YME1L1 – ATP-dependent zinc metalloprotease YME1L1, Homo sapiens (entries 1 to 220 of 661)

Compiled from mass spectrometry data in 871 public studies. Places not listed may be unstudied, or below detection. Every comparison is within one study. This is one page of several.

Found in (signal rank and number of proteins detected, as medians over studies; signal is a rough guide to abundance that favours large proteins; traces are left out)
  proximal tubular epithelial cells: #440 of 6400 (1 study)
  olfactory bulb: #390 of 3300 (1 study)
  OV231 cells: #650 of 7200 (1 study)
  293T cells: #700 of 7600 (1 study)
  293T cells (Homo sapiens with Severe acute respiratory syndrome coronavirus 2): #720 of 7600 (1 study)
  PEO1 cells: #700 of 6300 (1 study)
  Flp-In T-REx 293 cells: #860 of 8300 (1 study)
  A673 cells: #740 of 5900 (2 studies, 730 to 740)
  N/TERT-1 keratinocytes: #890 of 6900 (1 study)
  1321N1 cells: #1100 of 11000 (1 study)
  naive pluripotent stem cells: #720 of 4300 (1 study)
  Huh7 cells (Homo sapiens with SARS coronavirus): #890 of 6500 (1 study)
  left ventricle myocardium: #580 of 2700 (1 study)
  RC-K8 cells: #1000 of 7800 (1 study)
  bone marrow stromal stem cells: #690 of 3700 (1 study)
  fibroblasts (Homo sapiens with Human betaherpesvirus 5): #1000 of 6900 (1 study)
  MEL202 R625G-DEG cells: #1100 of 7900 (1 study)
  KYSE-270 cells: #1200 of 8300 (1 study)
  Huh7 cells (Homo sapiens with MERS coronavirus): #1100 of 6900 (1 study)
  trophectoderm stem cells: #700 of 3000 (1 study)
  iPSC-derived cardioids: #870 of 4600 (1 study)
  SF188 cells: #680 of 2800 (1 study)
  CD8+ CAR-T cells: #1000 of 6400 (1 study)
  A549 cells (Homo sapiens with Simian adenovirus Y25 with Severe acute respiratory syndrome coronavirus 2): #1100 of 6400 (1 study)
  HaCaT cells (Homo sapiens with Human alphaherpesvirus 1): #1000 of 5800 (1 study)
  SW1990 cells: #1100 of 7000 (1 study)
  cultured breast cell line: #1100 of 6900 (1 study)
  astrocytes (Homo sapiens with Human immunodeficiency virus 1 with Severe acute respiratory syndrome coronavirus 2): #1000 of 5600 (1 study)
  VM-Cub-1 cells: #700 of 2400 (1 study)
  OVCAR-3 cells: #1300 of 8700 (2 studies, 950 to 1700)
  OCI-Ly1 cells: #1300 of 7900 (1 study)
  NCI-H292 cells: #1100 of 6000 (1 study)
  embryoid bodies: #1300 of 7200 (1 study)
  astrocytes (Homo sapiens with Severe acute respiratory syndrome coronavirus 2): #1100 of 5600 (1 study)
  SU.86.86 cells: #1300 of 7900 (1 study)
  LGG275 astrocytoma cells: #1100 of 5300 (1 study)
  valve interstitial cells: #1300 of 7600 (1 study)
  DKFZ-BT40 cells: #1100 of 5600 (1 study)
  OECM-1 cells: #1200 of 6700 (1 study)
  Huh7 cells: #1300 of 7300 (10 studies, middle half 970 to 1800)
  Huh7 cells (Homo sapiens with Severe acute respiratory syndrome coronavirus 2): #1200 of 5900 (2 studies, 690 to 1700)
  BE(2)-C cells: #1300 of 7400 (1 study)
  1BR3-hTERT cells: #1300 of 7400 (1 study)
  GP2d cells: #1200 of 6200 (1 study)
  MKN45 cells: #770 of 2400 (1 study)
  TT cells: #1400 of 8100 (1 study)
  HMC3 cells: #1400 of 8100 (2 studies, 1000 to 1800)
  NCI-H929 cells: #1500 of 8500 (1 study)
  iPSC-derived midbrain progenitor cells: #1300 of 6700 (1 study)
  induced hepatocytes: #1200 of 5900 (1 study)
  patient-derived tumoroids: #1300 of 6600 (1 study)
  HFFF-TERT fibroblasts (Homo sapiens with Human betaherpesvirus 5): #1300 of 7000 (2 studies, 1100 to 1500)
  SW620 cells: #1300 of 6700 (4 studies, 810 to 2500)
  ovarian clear cell carcinoma cells: #1300 of 6100 (1 study)
  giant cell tumor of bone cells: #1400 of 7000 (1 study)
  T-ALL cells: #1400 of 7500 (1 study)
  OVSAHO cells: #1200 of 5000 (1 study)
  JJN-3 cells: #1500 of 8400 (1 study)
  KM12L4a cells: #1300 of 5600 (1 study)
  NUGC-4 cells: #800 of 2300 (1 study)
  osteosarcoma cells: #1400 of 7100 (1 study)
  MD55A3 cells: #1500 of 7700 (1 study)
  T-REx-293 cells: #1400 of 7100 (2 studies, 1300 to 1500)
  HLE-B3 cells: #1200 of 4600 (1 study)
  A549 cells (Homo sapiens with Influenza A virus): #1600 of 8600 (3 studies, 1100 to 1900)
  MRC-5 cells (Homo sapiens with Simian adenovirus Y25 with Severe acute respiratory syndrome coronavirus 2): #1300 of 5900 (1 study)
  fibroblasts (Homo sapiens with human cytomegalovirus): #1400 of 6600 (1 study)
  LS1034 cells: #1600 of 7900 (1 study)
  Panc 10.05 cells: #1300 of 5500 (1 study)
  JHOC-5 cells: #1500 of 6900 (2 studies)
  mammary xenograft tumor (Homo sapiens with Mus musculus): #1600 of 8100 (1 study)
  TIG-3 cells: #1500 of 6700 (1 study)
  GSC456 glioblastoma stem cells: #1500 of 7000 (1 study)
  foreskin fibroblasts: #1500 of 7200 (1 study)
  CD4+ T cells: #1600 of 7700 (2 studies, 690 to 2500)
  A549-hACE2 cells: #1500 of 6700 (1 study)
  QBI-293 cells: #1500 of 7000 (1 study)
  RH36 cells: #1200 of 4300 (1 study)
  BT-549 cells: #1500 of 7000 (3 studies, 970 to 1900)
  pancreatic cancer cells: #1500 of 6300 (3 studies, 1400 to 2800)
  HBLAK cells: #910 of 2400 (1 study)
  iPSC-derived myoblasts: #1400 of 5700 (1 study)
  MCF7 and T47D cells: #1600 of 7400 (1 study)
  cancer cell lines: #1600 of 6900 (2 studies, 730 to 2400)
  OV81.2 cells: #1600 of 7200 (1 study)
  A549-hACE2 cells (Homo sapiens with Severe acute respiratory syndrome coronavirus 2): #1600 of 6700 (1 study)
  ES-2 cells: #1300 of 4800 (1 study)
  U1 cells (Homo sapiens with Human immunodeficiency virus 1): #1500 of 6400 (1 study)
  iPSC-derived neural cells: #1800 of 8300 (1 study)
  KM12 cells: #1400 of 5500 (2 studies, 1400 to 1500)
  IGROV1 cells: #1400 of 5200 (1 study)
  HEK293A cells: #1300 of 4400 (1 study)
  LS174T cells: #1500 of 6000 (1 study)
  SNU-C5 cells (Homo sapiens with Escherichia coli): #1900 of 9100 (1 study)
  NCI-H1568 cells: #1700 of 7200 (1 study)
  cholangiocytes: #1700 of 7500 (1 study)
  AsPC-1 cells: #1600 of 6700 (1 study)
  Calu-3 cells (Homo sapiens with Severe acute respiratory syndrome coronavirus 2): #1700 of 7400 (3 studies, 1600 to 3300)
  soleus muscle: #1500 of 5800 (1 study)
  MOLT-4 cells: #1500 of 5600 (2 studies)
  NALM-6 cells: #1800 of 8100 (1 study)
  C-28/I2 cells: #1300 of 3800 (1 study)
  embryonic stem cells: #1700 of 7100 (6 studies, 970 to 2800)
  SNU-C5 cells: #1800 of 8000 (1 study)
  NIH:OVCAR-3 cells: #1400 of 4900 (1 study)
  NB1 cells: #1900 of 8300 (2 studies, 1500 to 2200)
  bone marrow mesenchymal stem cells: #1500 of 5500 (2 studies, 1300 to 1700)
  kidney tubular epithelial cells: #2000 of 9200 (1 study)
  DKFZ-BT66 cells: #1600 of 5700 (1 study)
  HEL92.1.7 cells: #1600 of 5800 (1 study)
  LNCaP AI cells: #1700 of 6700 (1 study)
  bladder cancer cell lines: #1500 of 4900 (1 study)
  Ishikawa cells: #1700 of 6800 (1 study)
  D283 Med cells: #2100 of 9600 (1 study)
  dermal microvascular endothelial cells: #1700 of 6700 (2 studies, 1600 to 1900)
  BT-20 cells: #1700 of 6000 (2 studies, 1100 to 2200)
  colon cancer cells: #1700 of 6100 (1 study)
  gastric cancer cell lines: #1800 of 7500 (1 study)
  KMS-34 cells: #1500 of 4700 (1 study)
  MUTZ-3 cells: #1400 of 4200 (1 study)
  MDA-MB-231-LM2 cells: #1600 of 5600 (1 study)
  KURAMOCHI cells: #1500 of 5100 (1 study)
  HEK293 Flp-In cells: #2000 of 8400 (1 study)
  UT-7 cells: #1700 of 5900 (1 study)
  CaOV3 cells: #1600 of 5000 (1 study)
  HCT116 cells: #1700 of 5700 (29 studies, middle half 1500 to 2000)
  pericytes: #1800 of 6500 (1 study)
  prefrontal cortex: #2000 of 8500 (1 study)
  iPSC-derived macrophages: #1900 of 7200 (2 studies, 1500 to 2200)
  neural stem cells: #2000 of 8400 (2 studies, 1600 to 2500)
  MCF10A cells: #1700 of 6000 (8 studies, middle half 1600 to 2200)
  Hep3B2.1-7 cells: #1800 of 6600 (1 study)
  osteoblasts: #1900 of 7100 (1 study)
  K562 cells: #1800 of 6200 (20 studies, middle half 1200 to 2000)
  cervical squamous cell carcinoma cells: #1800 of 6300 (1 study)
  LS180 cells: #2400 of 11000 (1 study)
  CuFi-5 cells: #1400 of 3700 (1 study)
  SNU-423 cells: #1800 of 6600 (1 study)
  RD cells: #2000 of 7700 (2 studies, 1700 to 2300)
  skeletal muscle: #1600 of 4700 (3 studies, 560 to 1900)
  pericytes (Homo sapiens with Severe acute respiratory syndrome coronavirus 2): #1800 of 6500 (1 study)
  SH-SY5Y cells: #2000 of 7500 (12 studies, middle half 1700 to 2400)
  HUVEC-CS cells: #1800 of 5900 (1 study)
  HFFF2 cells (Homo sapiens with Human betaherpesvirus 5): #1900 of 6800 (1 study)
  MCF7-TR cells: #1300 of 3100 (1 study)
  SK-MEL-2 cells: #1900 of 6600 (1 study)
  U-87 MG cells: #2100 of 7900 (2 studies, 1800 to 2400)
  CHME3 cells: #1400 of 3800 (1 study)
  MIA PaCa-2 cells: #1800 of 6100 (9 studies, middle half 1400 to 2500)
  pericytes (Homo sapiens with Human immunodeficiency virus 1 with Severe acute respiratory syndrome coronavirus 2): #1900 of 6500 (1 study)
  HEK293T cells (Homo sapiens with Severe acute respiratory syndrome coronavirus 2): #1700 of 5200 (1 study)
  cultured cancer cells: #2200 of 8300 (1 study)
  MCF-7 cells: #1800 of 5600 (24 studies, middle half 1200 to 2300)
  NCI-H23 cells: #1800 of 6100 (2 studies, 1700 to 1900)
  CD34+ hematopoietic stem/progenitor cells: #2000 of 7000 (1 study)
  NT2-D1 cells: #1700 of 4800 (1 study)
  THP-1 cells: #1900 of 6000 (11 studies, middle half 1400 to 2500)
  HFE145 cells: #1200 of 2400 (1 study)
  SW480 cells: #2000 of 6700 (8 studies, middle half 1700 to 2800)
  MEG-01 cells: #2100 of 7300 (2 studies, 1900 to 2200)
  HEK293T cells: #1800 of 5800 (35 studies, middle half 1500 to 2200)
  prostate cancer cells: #2000 of 7100 (3 studies, 740 to 2100)
  mesenchymal stem cells: #2000 of 6900 (2 studies, 1600 to 2400)
  luminal progenitor cells: #1900 of 5800 (1 study)
  MRC-5 cells: #1700 of 4700 (2 studies, 1400 to 1900)
  HL-60 cells: #1800 of 5500 (4 studies, 1700 to 2300)
  RKO cells: #1800 of 5200 (9 studies, middle half 1700 to 1800)
  induced pluripotent stem cells: #2100 of 7300 (17 studies, middle half 1600 to 2700)
  UM-UC-3 cells: #1600 of 4100 (2 studies, 1100 to 2100)
  SIG-M5 cells: #1900 of 5800 (1 study)
  H460 cells: #2000 of 6500 (1 study)
  SW1463 cells: #2300 of 8600 (1 study)
  T cells: #1600 of 4400 (5 studies, 300 to 3500)
  EA.hy926 cells: #2200 of 7900 (2 studies, 1300 to 3100)
  HSMM-C3 cells: #1600 of 4100 (1 study)
  MO3.13 cells: #1400 of 3200 (1 study)
  imBMEP-A cells: #1500 of 3500 (1 study)
  LUHMES cells: #1700 of 4700 (2 studies, 1600 to 1800)
  VL-17A cells: #1900 of 6100 (1 study)
  PLB-985 cells: #1900 of 5900 (1 study)
  SK-MEL-28 cells: #2100 of 7000 (2 studies, 1900 to 2300)
  A549-ACE2 cells (Homo sapiens with Severe acute respiratory syndrome coronavirus 2): #1900 of 5700 (3 studies, 1400 to 3300)
  low-grade serous ovarian cancer cells: #1500 of 3400 (1 study)
  tumor pericytes: #1900 of 5600 (1 study)
  A549-ACE2 cells: #1900 of 5700 (3 studies, 1000 to 3000)
  A375 cells: #1900 of 5900 (12 studies, middle half 1400 to 2100)
  H1299 cells: #2200 of 7300 (3 studies, 2000 to 2600)
  neural progenitor cells: #2200 of 7500 (2 studies, 1500 to 2900)
  Jurkat cells: #2000 of 6500 (12 studies, middle half 1800 to 2300)
  HAP1 cells: #2100 of 7100 (10 studies, middle half 1200 to 2400)
  SKOV3-IP1 cells: #2000 of 6300 (1 study)
  N/TERT keratinocytes: #1700 of 4700 (1 study)
  HPAC cells: #2000 of 6100 (1 study)
  22Rv1 cells: #1800 of 5200 (7 studies, 900 to 3300)
  SD-1 cells: #1900 of 5700 (1 study)
  renal proximal tubular epithelial cells: #2200 of 7500 (1 study)
  MDA-MB-231 cells: #1800 of 4900 (29 studies, middle half 1600 to 2400)
  fibroblasts: #2100 of 6800 (5 studies, 1700 to 2600)
  hTERT RPE-1 cells: #2200 of 7100 (3 studies, 1300 to 4700)
  trophoblast stem cells: #1900 of 5200 (2 studies, 1800 to 2000)
  BT-474 cells: #2300 of 7700 (2 studies, 1800 to 2700)
  SK-MEL-147 cells: #2300 of 8000 (1 study)
  MM.1S cells: #2000 of 5900 (7 studies, 1600 to 4700)
  Calu-3 cells: #2200 of 7400 (2 studies, 1300 to 3200)
  LNCaP cells: #2000 of 6100 (6 studies, 890 to 3400)
  renal proximal tubular epithelial cells (Homo sapiens with BK polyomavirus): #2300 of 7500 (1 study)
  HEK293 cells: #2100 of 6400 (41 studies, middle half 1600 to 2500)
  T47D cells: #2000 of 5600 (5 studies, 1600 to 2400)
  MDA-MB-468 cells: #2100 of 6200 (4 studies, 1800 to 2600)
  SW480 and SW620 cells: #1600 of 3700 (1 study)
  stem cell-derived cerebral organoids: #2000 of 5600 (1 study)
  Expi293F cells: #1500 of 3400 (1 study)
  Caco-2 cells: #2000 of 5700 (4 studies, 1500 to 3500)
  A549 cells (Homo sapiens with Severe acute respiratory syndrome coronavirus 2): #1800 of 4500 (3 studies, 790 to 2500)
  HaCaT cells: #2200 of 7100 (4 studies, 980 to 2700)
  EOL-1 cells: #2000 of 5900 (1 study)
  heart left ventricle: #2000 of 5500 (3 studies, 890 to 2600)
  A375R cells: #2000 of 5600 (1 study)
  trophectoderm-like cells: #2500 of 8600 (1 study)
  U937 cells: #2000 of 5400 (6 studies, 1300 to 2100)